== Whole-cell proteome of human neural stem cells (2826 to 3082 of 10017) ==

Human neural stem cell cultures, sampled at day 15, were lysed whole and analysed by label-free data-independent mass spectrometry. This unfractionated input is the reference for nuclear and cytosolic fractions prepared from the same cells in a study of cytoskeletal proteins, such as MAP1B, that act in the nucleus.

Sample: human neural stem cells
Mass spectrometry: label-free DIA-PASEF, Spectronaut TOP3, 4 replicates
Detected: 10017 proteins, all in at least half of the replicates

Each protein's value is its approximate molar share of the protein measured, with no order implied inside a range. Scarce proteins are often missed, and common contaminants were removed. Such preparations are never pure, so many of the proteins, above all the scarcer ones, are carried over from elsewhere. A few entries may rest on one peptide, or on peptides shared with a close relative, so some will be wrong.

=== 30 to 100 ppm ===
Gene	Annotated in
AAGAB	cytoplasm and cytosol
ABI1	cytoplasm and nucleus
ABRAXAS2	cytoplasm and nucleus
ACTR10	cytoplasm and cytoskeleton
ACTR1B	cytoplasm and cytoskeleton
ADGRL2	postsynaptic cell membrane
AGO1	cytoplasm and p-body
AGO2	cytoplasm and p-body
AHCYL2	cytoplasm and microsome
AKAP17A	nucleus
AKT3	nucleus and cytoplasm
ALG5	endoplasmic reticulum
ANLN	nucleus and cytoplasm
APP	cell membrane and membrane
ARID1A	nucleus
ARL1	Golgi and membrane
ARMC6	
ARMCX1	mitochondrion
ARRB2	cytoplasm and nucleus
ASF1B	nucleus and cytoplasm
ATF7IP	nucleus
ATM	nucleus and cytoplasmic vesicle
ATP6AP2	endoplasmic reticulum and lysosome
ATP6V0A1	cytoplasmic vesicle and clathrin-coated vesicle membrane
ATP6V1H	cytoplasmic vesicle and clathrin-coated vesicle membrane
BET1	endoplasmic reticulum and Golgi
BRMS1L	nucleus
BUD13	nucleus
BUD31	nucleus
C11orf54	nucleus and cytoplasm
C5orf22	
C8orf82	
CCDC97	nucleus
CCNA2	nucleus and cytoplasm
CCNB1	cytoplasm and nucleus
CD63	cell membrane and lysosome
CDC42BPA	cytoplasm and cell projection
CDIPT	endoplasmic reticulum and cell membrane
CDK4	cytoplasm and nucleus
CDK6	cytoplasm and nucleus
CELSR2	cell membrane
CENPH	nucleus and chromosome
CFAP298	cytoplasm and cytoskeleton
CHD1	nucleus and cytoplasm
CHD8	nucleus
CIAO2B	nucleus and cytoplasm
CIT	cytoplasm
CMC1	mitochondrion
CNOT7	nucleus and cytoplasm
COG5	cytoplasm and cytosol
COL4A2	secreted and extracellular space
COL6A1	secreted and extracellular space
CSNK1G3	cytoplasm
CSRP1	nucleus
CTH	cytoplasm
DCAF15	
DCTN6	cytoplasm and cytoskeleton
DCUN1D1	nucleus and cytoplasm
DHODH	mitochondrion
DMAC1	mitochondrion
DNAJC13	early endosome and early endosome membrane
DNAJC5	cytoplasm and cytosol
DNM1L	cytoplasm and cytosol
DRG2	nucleus and cytoplasm
DUSP3	nucleus and cytoplasm
EARS2	mitochondrion
EDC3	cytoplasm and p-body
EI24	nucleus and cytoplasm
ELMO2	cytoplasm and cytosol
ENSA	cytoplasm
ERAL1	mitochondrion
ESRRB	nucleus and cytoplasm
ETHE1	cytoplasm and nucleus
EXOC5	cytoplasm and midbody
F8	secreted and extracellular space
FAHD2A	mitochondrion
FYB1	cytoplasm and nucleus
GABPB1	nucleus
GALNT7	Golgi
GID8	cytoplasm and nucleus
GM2A	lysosome
GMPR2	
GNPAT	peroxisome
GNPDA2	cytoplasm
GPALPP1	
GRN	secreted and lysosome
HAUS4	cytoplasm and cytoskeleton
HAX1	mitochondrion and endoplasmic reticulum
HDHD2	
HEATR6	
HMMR	cell surface and cytoplasm
HRH4	cell membrane
HTT	cytoplasm and nucleus
IGDCC3	membrane
INTS7	nucleus and chromosome
ITSN1	endomembrane system and synapse
KIF21A	cytoplasm and cytoskeleton
KNTC1	cytoplasm and nucleus
LAMB1	secreted and extracellular space
LARP4	cytoplasm and stress granule
LRIG1	cell membrane
LSG1	cytoplasm and endoplasmic reticulum
LSM1	cytoplasm and p-body
MAP2K4	cytoplasm and nucleus
MDP1	
MEAK7	membrane and cytoplasm
MED14	nucleus
MEN1	nucleus
MFGE8	membrane and secreted
Mgu	cytoplasm and cytosol
MMS22L	nucleus and chromosome
MRPL13	mitochondrion
MRPL14	mitochondrion
MRPL41	mitochondrion
MRPS25	mitochondrion
MT-ND1	mitochondrion
MT-ND6	mitochondrion
MTARC1	mitochondrion and membrane
MTHFD2	mitochondrion
MVB12A	cytoplasm and nucleus
MYL9	cytoplasm and cytoskeleton
MYO9B	cytoplasm and cell cortex
NAA35	cytoplasm
NDUFA11	mitochondrion
NDUFAB1	mitochondrion
NDUFAF3	nucleus and mitochondrion
NDUFS5	mitochondrion
NEDD1	cytoplasm and cytoskeleton
NEDD4L	cytoplasm and Golgi
NOC4L	nucleus and nucleolus
NR6A1	nucleus
NRBP1	cytoplasm and cell cortex
NUBPL	mitochondrion
NUDCD3	
NUDT4	cytoplasm
OCRL	cytoplasmic vesicle and phagosome membrane
ORC4	nucleus
PAAF1	
PACSIN2	cytoplasm and cytoskeleton
PARN	nucleus and cytoplasm
PATZ1	nucleus
PBDC1	
PBXIP1	cytoplasm and cytoskeleton
PCM1	cytoplasm and cytoskeleton
PDK3	mitochondrion
PEA15	cytoplasm
PEF1	cytoplasm and endoplasmic reticulum
PET100	membrane and mitochondrion
PHACTR4	cytoplasm and cell projection
PHC2	nucleus
PHF5A	nucleus
PIH1D1	nucleus
PIK3C2A	cell membrane and cytoplasmic vesicle
PIMREG	nucleus and nucleolus
POLA1	nucleus and cytoplasm
POLA2	nucleus
POLR1A	nucleus and nucleolus
POLR1C	nucleus and nucleolus
POLR1G	nucleus and nucleolus
POLR2K	nucleus and nucleolus
POLR3A	nucleus and cytoplasm
PPP1R2	
PPP1R9B	cytoplasm and cytoskeleton
PPP6C	mitochondrion and cytoplasm
PQBP1	nucleus and cytoplasmic granule
PRC1	nucleus and cytoplasm
PRORP	mitochondrion
PRR14	chromosome and nucleus
PTPN12	cytoplasm and cell junction
PTPN13	cytoplasm and cytoskeleton
PUM1	cytoplasm and p-body
PUM3	nucleus and nucleolus
RAB24	cytoplasm and cytosol
RAB35	cell membrane and membrane
RABEP1	cytoplasm and early endosome
RABGAP1	cytoplasm and cytosol
RALBP1	cell membrane and cytoplasm
RANBP9	cytoplasm and nucleus
RBBP6	nucleus and nucleolus
RBM12B	
RBM3	nucleus and cytoplasm
RCOR1	nucleus
RHBDD2	Golgi
RHOB	late endosome membrane and cell membrane
ROCK1	cytoplasm and cytoskeleton
RTCA	nucleus and nucleoplasm
RTTN	cytoplasm and cytoskeleton
S100A13	cytoplasm and secreted
SAMD4B	cytoplasm and nucleus
SCD5	endoplasmic reticulum
SDF4	Golgi and cytoplasm
SEC24D	cytoplasmic vesicle and copii-coated vesicle membrane
SEH1L	chromosome and centromere
SEMA4C	postsynaptic density membrane and cytoplasmic vesicle
SETD3	cytoplasm and nucleus
SFXN2	mitochondrion
SH3BP4	membrane and clathrin-coated pit
SINHCAF	nucleus
SLC25A12	mitochondrion
SLC25A29	mitochondrion
SLC29A1	basolateral cell membrane and apical cell membrane
SLC30A9	mitochondrion and nucleus
SLC39A6	cell membrane and cell projection
SLC7A5	apical cell membrane and cell membrane
SMAD4	cytoplasm and nucleus
SMPD4	endoplasmic reticulum and Golgi
SNX9	cytoplasmic vesicle membrane and cell membrane
SOAT1	endoplasmic reticulum
SPART	cytoplasm and midbody
SPECC1L	cytoplasm and cytoskeleton
SRGAP2	cell membrane and cell projection
STARD3NL	late endosome membrane
STAT5B	cytoplasm and nucleus
STRIP1	cytoplasm
STX8	membrane
SV2A	presynapse and cytoplasmic vesicle
SYNGR2	cytoplasmic vesicle membrane and cytoplasmic vesicle
SYNRG	cytoplasm and Golgi
THOC5	nucleus and cytoplasm
THUMPD3	cytoplasm
TIMM17B	mitochondrion
TIMM50	mitochondrion and nucleus
TLE5	nucleus
TMEM254	membrane
TMUB1	membrane and postsynaptic cell membrane
TOM1	cytoplasm and endosome membrane
TPD52	
TRAF2	cytoplasm
TRIM25	cytoplasm and stress granule
TRIP12	nucleus and nucleoplasm
TRMT1L	nucleus and nucleolus
TSNAX	cytoplasm and perinuclear region
TTC19	mitochondrion
TTC28	cytoplasm and cytoskeleton
TTC5	nucleus and cytoplasm
TTI1	cytoplasm
TTK	
TUT4	nucleus and cytoplasm
TXNRD3	cytoplasm and nucleus
UBA5	cytoplasm and nucleus
UBAP1	cytoplasm and cytosol
UBAP2	nucleus and chromosome
UBE2E3	nucleus and cytoplasm
UBE2R2	
UBE4B	cytoplasm and nucleus
UBR5	nucleus and cytoplasm
UBR7	
UQCC2	mitochondrion
UQCRQ	mitochondrion
USP22	nucleus and cytoplasm
USP9X	cytoplasm and cytosol
VPS33B	late endosome membrane and lysosome
WBP4	nucleus
WDR33	nucleus
ZBTB16	nucleus and nuclear body
ZNF185	cytoplasm and cytoskeleton
ZNF706	cytoplasm and nucleus